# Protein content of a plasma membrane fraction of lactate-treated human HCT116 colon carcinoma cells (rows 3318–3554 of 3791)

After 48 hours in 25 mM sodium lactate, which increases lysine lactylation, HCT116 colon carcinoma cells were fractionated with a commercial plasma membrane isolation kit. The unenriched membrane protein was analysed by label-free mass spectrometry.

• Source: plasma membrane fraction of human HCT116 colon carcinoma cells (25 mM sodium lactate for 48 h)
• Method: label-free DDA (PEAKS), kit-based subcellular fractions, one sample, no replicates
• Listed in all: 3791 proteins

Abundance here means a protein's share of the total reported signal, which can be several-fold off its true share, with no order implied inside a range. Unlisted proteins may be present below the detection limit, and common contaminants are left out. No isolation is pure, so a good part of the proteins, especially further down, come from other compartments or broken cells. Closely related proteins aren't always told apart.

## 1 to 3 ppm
Symbol	Usual location
ABCD1	peroxisome and mitochondrion
ABCF3	
ACADS	mitochondrion
AGAP1	cytoplasm
AK3	mitochondrion
AMPD2	
ANAPC7	cytoplasm and cytoskeleton
ANO1	apical cell membrane and presynapse
APPL1	early endosome membrane and nucleus
ARAF	
ARHGAP27	cytoplasm and membrane
ARID1A	nucleus
ARL6IP4	nucleus and nucleolus
ASCC1	nucleus
ASDURF	cytoplasm
ASF1A	nucleus and chromosome
ATG3	cytoplasm
ATG9A	preautophagosomal structure membrane and cytoplasmic vesicle
ATP11B	recycling endosome membrane and early endosome
ATP13A2	lysosome and late endosome membrane
ATP9A	early endosome membrane and recycling endosome membrane
ATXN2	cytoplasm
BCKDHA	mitochondrion
BCKDK	mitochondrion
BIRC6	Golgi and endosome
BORCS6	lysosome
BYSL	cytoplasm and nucleus
C11orf54	nucleus and cytoplasm
C2CD2	membrane
CAMK2G	sarcoplasmic reticulum membrane
CBR4	mitochondrion
CBX8	nucleus
CDC73	nucleus
CDK11A	cytoplasm and nucleus
CDK11B	cytoplasm and nucleus
CDK16	cytoplasm and cytoplasmic vesicle
CDK17	
CHLSN	secreted
CIAPIN1	cytoplasm and nucleus
CLN3	lysosome and late endosome
CLYBL	mitochondrion
CNOT10	cytoplasm and nucleus
COMMD3	cytoplasm and nucleus
COMTD1	membrane
COPS7A	cytoplasm and nucleus
CRACD	cytoplasm and cytosol
CRACR2A	cytoplasm and cytoskeleton
CRIPT	cytoplasm and synapse
CRTAP	secreted and extracellular space
CSK	cytoplasm and cell membrane
CSNK1G1	cytoplasm
CTNNAL1	cytoplasm and cytoskeleton
CTNNBL1	nucleus and cytoplasm
CWC27	nucleus
CWF19L1	
CYP2S1	endoplasmic reticulum and microsome membrane
DARS2	mitochondrion
DCAF1	cytoplasm and nucleus
DDB2	nucleus and chromosome
DEGS1	mitochondrion and endoplasmic reticulum
DGLUCY	mitochondrion
DHX37	nucleus and nucleolus
DIDO1	cytoplasm and nucleus
DMAC1	mitochondrion
DNAH17	cytoplasm and cytoskeleton
DTD1	nucleus and cytoplasm
EARS2	mitochondrion
EEFSEC	cytoplasm and nucleus
EGFL7	secreted and extracellular space
ELP1	cytoplasm and nucleus
EML4	cytoplasm and cytoskeleton
EXOC5	cytoplasm and midbody
EXOSC8	cytoplasm and nucleus
EXTL2	endoplasmic reticulum and secreted
F3	membrane and secreted
FADS1	endoplasmic reticulum and mitochondrion
FARP2	
FBXL20	cytoplasm
FNTA	
FUNDC1	mitochondrion
GBE1	
GCA	cytoplasm and cytoplasmic granule membrane
GEMIN8	nucleus and gem
GGA3	Golgi and endosome membrane
GHITM	mitochondrion
GMPR2	
GNL1	
GNPDA2	cytoplasm
GPD1L	cytoplasm
GSK3B	cytoplasm and nucleus
GTF2B	nucleus and chromosome
GTF2E2	nucleus
GTF2H2C	nucleus
HDAC2	nucleus and cytoplasm
HK2	mitochondrion and cytoplasm
HPCAL4	
HSPA12A	cytoplasm and nucleus
INTS2	nucleus and cytoplasm
INTS3	nucleus and cytoplasm
INTS5	nucleus and cytoplasm
ISOC2	cytoplasm and nucleus
IWS1	nucleus
JPT2	cytoplasm and nucleus
KRT87P	
KRTCAP3	membrane
LPAR2	cell surface and cell membrane
LRP10	membrane and coated pit
LTBP3	secreted and extracellular space
LZTFL1	cytoplasm
MAN1B1	endoplasmic reticulum
MAN2A1	Golgi
MAZ	nucleus
MCCC2	mitochondrion
MED15	cytoplasm and nucleus
MED25	nucleus
MED29	nucleus
MEMO1	
METTL13	cytoplasm and nucleus
MIPEP	mitochondrion
MPC1	mitochondrion
MPC2	mitochondrion
MPHOSPH6	nucleus and nucleolus
MRPL35	mitochondrion
MRPL43	mitochondrion
MRPL55	mitochondrion
MRPL58	mitochondrion
MRPS24	mitochondrion
MSH2	nucleus and chromosome
MSH6	nucleus and chromosome
MT1E	
MTARC1	mitochondrion and membrane
MTFR1L	mitochondrion
MYL6B	
NAA10	cytoplasm and nucleus
NAA50	cytoplasm and nucleus
NCAPG	nucleus and cytoplasm
NCK1	cytoplasm and endoplasmic reticulum
NEDD1	cytoplasm and cytoskeleton
NFU1	mitochondrion and cytoplasm
NIT1	mitochondrion and cytoplasm
NLN	mitochondrion and cytoplasm
NOMO1	endoplasmic reticulum
NT5C3A	cytoplasm and endoplasmic reticulum
NUP188	nucleus and nuclear pore complex
NUP50	nucleus and nuclear pore complex
OSBPL10	cytoplasm and cytoskeleton
OSBPL11	late endosome membrane and Golgi
OSBPL5	endoplasmic reticulum
PALD1	cytoplasm and cytosol
PCCB	mitochondrion
PDCL3	cytoplasm and perinuclear region
PEX16	peroxisome
PLA2G4A	cytoplasm and Golgi
PLCG2	membrane raft
POGLUT3	endoplasmic reticulum
POLR1B	nucleus and nucleolus
POLR3A	nucleus and cytoplasm
PPIL1	nucleus
PRC1	nucleus and cytoplasm
PRCC	nucleus
PTER	cytoplasm and cytosol
PTPMT1	mitochondrion
RAB38	cell membrane and melanosome
RABGGTA	
RAP2A	midbody and cell projection
RB1	nucleus and cytoplasm
RBFOX2	nucleus and cytoplasm
RBM22	nucleus and cytoplasm
RBM26	
RECQL	nucleus
RETREG2	endoplasmic reticulum
RHOQ	cytoplasm and cell membrane
RIPK1	cytoplasm and cell membrane
RLF	nucleus
RPAP3	
RPP40	nucleus and nucleolus
RPRD1A	nucleus
RRM2B	cytoplasm and nucleus
RUFY1	early endosome membrane
SEC11C	endoplasmic reticulum
SEPTIN3	cytoplasm and cytoskeleton
SFXN4	mitochondrion
SH3GLB1	cytoplasm and Golgi
SH3GLB2	cytoplasm
SHC1	cytoplasm and cell junction
SIDT2	lysosome and cell membrane
SLC49A4	lysosome
SLC7A2	cell membrane
SMAD1	cytoplasm and nucleus
SMAD5	cytoplasm and nucleus
SMC2	nucleus and cytoplasm
SNAPIN	membrane and cytoplasm
SNX1	endosome membrane and Golgi
SORL1	Golgi and endosome membrane
SP1	nucleus and cytoplasm
SPG7	mitochondrion
STAM2	cytoplasm and early endosome membrane
STAU2	cytoplasm and nucleus
STK10	cell membrane
TACC1	cytoplasm and nucleus
TAF10	nucleus
TCF7L2	nucleus and pml body
TESC	nucleus and cytoplasm
TFCP2	nucleus
TMA7	
TMEM230	membrane and Golgi
TMEM59	late endosome membrane and lysosome
TMEM65	cell membrane and mitochondrion
TMX3	endoplasmic reticulum
TNRC6B	cytoplasm and p-body
TP53BP2	cytoplasm and perinuclear region
TRIM4	cytoplasm
TRMT2A	cytoplasm and cytosol
TSPAN9	membrane
TSSC4	nucleus and cytoplasm
TTI1	cytoplasm
TUBGCP3	cytoplasm and cytoskeleton
UBE2L6	
UBE4B	cytoplasm and nucleus
UBLCP1	nucleus
UGT8	membrane and endoplasmic reticulum
UNC119B	cell projection and cilium
USP9X	cytoplasm and cytosol
VGF	secreted and cytoplasmic vesicle
VPS11	endosome and late endosome membrane
VPS26C	endosome
VPS37C	late endosome membrane
VPS39	cytoplasm and lysosome
VWA8	mitochondrion and peroxisome
WASH6P	early endosome membrane and recycling endosome membrane
WASHC2C	early endosome membrane and cell membrane
WDR6	cytoplasm
WRN	nucleus and nucleolus
ZC3HC1	nucleus
ZMAT2	nucleus
ZNF451	nucleus and pml body
ZRANB2	nucleus